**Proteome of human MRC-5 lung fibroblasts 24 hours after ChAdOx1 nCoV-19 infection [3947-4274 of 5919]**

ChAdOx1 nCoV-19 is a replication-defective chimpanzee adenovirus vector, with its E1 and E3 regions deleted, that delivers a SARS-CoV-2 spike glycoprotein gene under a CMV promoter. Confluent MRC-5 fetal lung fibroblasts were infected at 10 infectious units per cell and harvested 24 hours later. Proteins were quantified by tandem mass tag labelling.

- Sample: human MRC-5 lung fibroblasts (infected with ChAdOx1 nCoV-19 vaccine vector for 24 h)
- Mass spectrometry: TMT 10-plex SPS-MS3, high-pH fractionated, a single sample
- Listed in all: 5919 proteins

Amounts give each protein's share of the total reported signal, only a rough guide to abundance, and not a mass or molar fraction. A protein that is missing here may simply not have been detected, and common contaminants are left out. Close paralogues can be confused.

rank,symbol,accession,amount (ppm)
3947,DPCD,Q9BVM2,38
3948,MED1,Q15648,37
3949,MAK16,Q9BXY0,37
3950,FASTKD5,Q7L8L6,37
3951,RWDD4,Q6NW29,37
3952,GID8,Q9NWU2,37
3953,TANC2,Q9HCD6,37
3954,KATNAL1,Q9BW62,37
3955,EXOSC2,Q13868,37
3956,AFG2B,Q9BVQ7,37
3957,SARAF,Q96BY9,37
3958,ATP9B,O43861,37
3959,CEP97,Q8IW35,37
3960,CAMSAP1,Q5T5Y3,37
3961,IRAK1,P51617,37
3962,ACAD8,Q9UKU7,37
3963,RIMOC1,A6NDU8,37
3964,DENND5A,Q6IQ26,37
3965,DYNLT1,P63172,37
3966,PLAUR,Q03405,37
3967,QRSL1,Q9H0R6,37
3968,MRPL20,Q9BYC9,37
3969,THBS3,P49746,37
3970,PDXP,Q96GD0,37
3971,CDR2,Q01850,37
3972,WARS2,Q9UGM6,37
3973,RPS19BP1,Q86WX3,37
3974,ARHGAP23,Q9P227,37
3975,PYCARD,Q9ULZ3,37
3976,MRRF,Q96E11,37
3977,CTCF,P49711,37
3978,RAC2,P15153,37
3979,PRTFDC1,Q9NRG1,37
3980,DHX32,Q7L7V1,37
3981,ATG5,Q9H1Y0,37
3982,ENY2,Q9NPA8,37
3983,TMEM68,Q96MH6,37
3984,SP140L,Q9H930,37
3985,CASS4,Q9NQ75,37
3986,NME1,P15531,37
3987,KLHL11,Q9NVR0,37
3988,DHFR,P00374,37
3989,EXD2,Q9NVH0,36
3990,RCL1,Q9Y2P8,36
3991,TRIM47,Q96LD4,36
3992,LAMTOR3,Q9UHA4,36
3993,DHX37,Q8IY37,36
3994,PPT2,Q9UMR5,36
3995,PCGF2,P35227,36
3996,VPS72,Q15906,36
3997,CCNT2,O60583,36
3998,MOB3A,Q96BX8,36
3999,KLHL4,Q9C0H6,36
4000,SBF2,Q86WG5,36
4001,COG8,Q96MW5,36
4002,MAP2,P11137,36
4003,PIK3CB,P42338,36
4004,ARFRP1,Q13795,36
4005,CRTC2,Q53ET0,36
4006,ANKRD54,Q6NXT1,36
4007,CRYBG1,Q9Y4K1,36
4008,RSRC2,Q7L4I2,36
4009,MOCS2,O96033,36
4010,PCBP3,P57721,36
4011,AARS2,Q5JTZ9,36
4012,REM1,O75628,36
4013,MT-ND5,P03915,36
4014,CIAO3,Q9H6Q4,36
4015,QTRT1,Q9BXR0,36
4016,CDC40,O60508,36
4017,MT-ND2,P03891,36
4018,RBL2,Q08999,36
4019,TXNRD2,Q9NNW7,36
4020,NUBP1,P53384,36
4021,LTBP3,Q9NS15,36
4022,ELP3,Q9H9T3,36
4023,PTRHD1,Q6GMV3,36
4024,PLSCR3,Q9NRY6,36
4025,PTS,Q03393,36
4026,LRCH2,Q5VUJ6,36
4027,HERPUD1,Q15011,36
4028,F9,P00740,36
4029,CTNNAL1,Q9UBT7,36
4030,RXRB,P28702,36
4031,NDUFA11,Q86Y39,36
4032,DR1,Q01658,36
4033,OBSL1,O75147,36
4034,CHML,P26374,36
4035,DNASE1L1,P49184,36
4036,PAK4,O96013,36
4037,GTF2A1,P52655,36
4038,TAF10,Q12962,36
4039,ACSS3,Q9H6R3,36
4040,COMMD8,Q9NX08,36
4041,AP4E1,Q9UPM8,35
4042,DTNA,Q9Y4J8,35
4043,FAM210A,Q96ND0,35
4044,TMEM245,Q9H330,35
4045,SDHC,Q99643,35
4046,WASF1,Q92558,35
4047,STX6,O43752,35
4048,PPP1R3D,O95685,35
4049,ISOC2,Q96AB3,35
4050,KTI12,Q96EK9,35
4051,SNX30,Q5VWJ9,35
4052,ZNF7,P17097,35
4053,H2AC21,Q8IUE6,35
4054,CDK7,P50613,35
4055,ATP6V0C,P27449,35
4056,NME7,Q9Y5B8,35
4057,FHIP1B,Q8N612,35
4058,MBD1,Q9UIS9,35
4059,CAMK4,Q16566,35
4060,CASC3,O15234,35
4061,SLC35E1,Q96K37,35
4062,EPHA4,P54764,35
4063,NDC1,Q9BTX1,35
4064,COMMD2,Q86X83,35
4065,H3-7,Q5TEC6,35
4066,NIP7,Q9Y221,35
4067,PLEKHF2,Q9H8W4,35
4068,TPM2,P07951,35
4069,MORC2,Q9Y6X9,35
4070,POGZ,Q7Z3K3,35
4071,SRR,Q9GZT4,35
4072,MACROD1,Q9BQ69,35
4073,WDR46,O15213,35
4074,MKLN1,Q9UL63,35
4075,POLR2L,P62875,35
4076,MT1E,P04732,35
4077,TRIM16,O95361,35
4078,MRPL28,Q13084,35
4079,CD99,P14209,35
4080,RBBP5,Q15291,35
4081,KIFAP3,Q92845,35
4082,PAIP2,Q9BPZ3,35
4083,NSMCE1,Q8WV22,35
4084,GSKIP,Q9P0R6,35
4085,MMAB,Q96EY8,35
4086,SLC2A10,O95528,35
4087,ZKSCAN8,Q15776,35
4088,BLOC1S5,Q8TDH9,35
4089,ALX4,Q9H161,34
4090,PCBP4,P57723,34
4091,GALNT4,Q8N4A0,34
4092,FBXO44,Q9H4M3,34
4093,TIMM8A,O60220,34
4094,DNM1,Q05193,34
4095,NKRF,O15226,34
4096,DERL2,Q9GZP9,34
4097,WDR59,Q6PJI9,34
4098,MB21D2,Q8IYB1,34
4099,GAN,Q9H2C0,34
4100,NHSL2,Q5HYW2,34
4101,BNIP3,Q12983,34
4102,EEF2K,O00418,34
4103,CBX8,Q9HC52,34
4104,SNX15,Q9NRS6,34
4105,PCMTD1,Q96MG8,34
4106,GUF1,Q8N442,34
4107,NDUFB4,O95168,34
4108,NOP53,Q9NZM5,34
4109,ZFYVE19,Q96K21,34
4110,CNPY4,Q8N129,34
4111,TMUB1,Q9BVT8,34
4112,TFB2M,Q9H5Q4,34
4113,TIMP1,P01033,34
4114,BAG5,Q9UL15,34
4115,INTS1,Q8N201,34
4116,DDA1,Q9BW61,34
4117,ITPR2,Q14571,34
4118,MRPL16,Q9NX20,34
4119,UQCC1,Q9NVA1,34
4120,STXBP6,Q8NFX7,34
4121,LIG4,P49917,34
4122,C14orf119,Q9NWQ9,34
4123,SDF2,Q99470,33
4124,SMYD3,Q9H7B4,33
4125,SLC1A1,P43005,33
4126,MAGED4,Q96JG8,33
4127,TMEM115,Q12893,33
4128,PLEKHG2,Q9H7P9,33
4129,USP46,P62068,33
4130,VAMP7,P51809,33
4131,MBOAT2,Q6ZWT7,33
4132,ATP5IF1,Q9UII2,33
4133,RIC1,Q4ADV7,33
4134,NRBF2,Q96F24,33
4135,DIAPH3,Q9NSV4,33
4136,TSC22D4,Q9Y3Q8,33
4137,BABAM1,Q9NWV8,33
4138,NEK6,Q9HC98,33
4139,RETREG3,Q86VR2,33
4140,ABHD6,Q9BV23,33
4141,APBA1,Q02410,33
4142,CAMKK2,Q96RR4,33
4143,ATP11B,Q9Y2G3,33
4144,LAMTOR5,O43504,33
4145,GABPA,Q06546,33
4146,GLIPR1,P48060,33
4147,PCDHGB5,Q9Y5G0,33
4148,DPH7,Q9BTV6,33
4149,ZWILCH,Q9H900,33
4150,SAMTOR,Q1RMZ1,33
4151,LEO1,Q8WVC0,33
4152,CPQ,Q9Y646,33
4153,VAMP5,O95183,33
4154,NDUFB1,O75438,33
4155,NEGR1,Q7Z3B1,33
4156,NCOR2,Q9Y618,33
4157,IFT122,Q9HBG6,33
4158,PHF23,Q9BUL5,33
4159,MARCHF5,Q9NX47,33
4160,LSM1,O15116,33
4161,MRPS15,P82914,33
4162,INTS10,Q9NVR2,33
4163,GFPT2,O94808,33
4164,C6orf47,O95873,33
4165,DHRSX,Q8N5I4,32
4166,TIMM23,O14925,32
4167,YRDC,Q86U90,32
4168,GAMT,Q14353,32
4169,SLC39A11,Q8N1S5,32
4170,MCMBP,Q9BTE3,32
4171,SELENOK,Q9Y6D0,32
4172,POLR2M,Q6EEV4,32
4173,ZMYM5,Q9UJ78,32
4174,KIT,P10721,32
4175,ALG11,Q2TAA5,32
4176,ZMYND11,Q15326,32
4177,TEX2,Q8IWB9,32
4178,PLD1,Q13393,32
4179,XRCC4,Q13426,32
4180,NDUFS5,O43920,32
4181,MYH1,P12882,32
4182,VRK2,Q86Y07,32
4183,ENOSF1,Q7L5Y1,32
4184,EXT1,Q16394,32
4185,SMAP1,Q8IYB5,32
4186,HMCES,Q96FZ2,32
4187,RPE,Q96AT9,32
4188,INTS5,Q6P9B9,32
4189,UBL7,Q96S82,32
4190,SV2A,Q7L0J3,32
4191,RALGAPB,Q86X10,32
4192,SMYD5,Q6GMV2,32
4193,ISG15,P05161,32
4194,SUGP1,Q8IWZ8,32
4195,PTPRA,P18433,32
4196,CXorf38,Q8TB03,32
4197,CDC42EP4,Q9H3Q1,32
4198,MAP3K2,Q9Y2U5,32
4199,ATG2B,Q96BY7,32
4200,DNAJC9,Q8WXX5,32
4201,MRPL57,Q9BQC6,32
4202,ABRACL,Q9P1F3,32
4203,DAXX,Q9UER7,32
4204,FKBP5,Q13451,31
4205,RNF2,Q99496,31
4206,CDK9,P50750,31
4207,YIPF4,Q9BSR8,31
4208,H2AX,P16104,31
4209,ZFP91,Q96JP5,31
4210,CNNM2,Q9H8M5,31
4211,ZFYVE21,Q9BQ24,31
4212,FBXO30,Q8TB52,31
4213,FBXL8,Q96CD0,31
4214,PWP2,Q15269,31
4215,KDELR1,P24390,31
4216,B4GALT1,P15291,31
4217,RASGRF2,O14827,31
4218,MED4,Q9NPJ6,31
4219,KCTD21,Q4G0X4,31
4220,RIF1,Q5UIP0,31
4221,GBP3,Q9H0R5,31
4222,ZNF512,Q96ME7,31
4223,ATP8B2,P98198,31
4224,NID2,Q14112,31
4225,KLHL9,Q9P2J3,31
4226,CST3,P01034,31
4227,PBRM1,Q86U86,31
4228,SHTN1,A0MZ66,31
4229,EDRF1,Q3B7T1,31
4230,WDR74,Q6RFH5,31
4231,CHD5,Q8TDI0,31
4232,ZC3HAV1L,Q96H79,31
4233,TTC5,Q8N0Z6,31
4234,CACUL1,Q86Y37,31
4235,XYLB,O75191,31
4236,CEP85L,Q5SZL2,31
4237,SLC34A3,Q8N130,31
4238,PEX16,Q9Y5Y5,31
4239,AMFR,Q9UKV5,31
4240,PTPRS,Q13332,31
4241,H1-10,Q92522,31
4242,MAOA,P21397,31
4243,ABCB10,Q9NRK6,31
4244,ENPP1,P22413,31
4245,MORC3,Q14149,31
4246,PSMD4,P55036,31
4247,QSOX2,Q6ZRP7,31
4248,ATL2,Q8NHH9,31
4249,GLMP,Q8WWB7,31
4250,SCARB1,Q8WTV0,31
4251,NOC4L,Q9BVI4,31
4252,STARD7,Q9NQZ5,30
4253,SEC11C,Q9BY50,30
4254,BTN3A3,O00478,30
4255,UQCRH,P07919,30
4256,LAYN,Q6UX15,30
4257,GHDC,Q8N2G8,30
4258,STAG1,Q8WVM7,30
4259,AFF4,Q9UHB7,30
4260,ITM2C,Q9NQX7,30
4261,BICD1,Q96G01,30
4262,NDEL1,Q9GZM8,30
4263,HMGN5,P82970,30
4264,SDE2,Q6IQ49,30
4265,YPEL5,P62699,30
4266,RPA2,P15927,30
4267,FXN,Q16595,30
4268,R3HDM1,Q15032,30
4269,SNTB1,Q13884,30
4270,ELL2,O00472,30
4271,TPRKB,Q9Y3C4,30
4272,CHSY1,Q86X52,30
4273,C5orf22,Q49AR2,30
4274,SMARCAD1,Q9H4L7,30